ZNRF2 – Zinc and ring finger 2, Gallus gallus

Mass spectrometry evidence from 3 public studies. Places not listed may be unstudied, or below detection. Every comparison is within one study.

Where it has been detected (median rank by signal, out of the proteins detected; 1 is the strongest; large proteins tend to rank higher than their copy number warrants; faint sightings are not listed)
bursa of Fabricius (Gallus gallus with Reticuloendotheliosis virus) — no. 3000 of 5600 (1 study)
DT40 cells — no. 4100 of 6100 (1 study)
brain — no. 4200 of 6300 (1 study)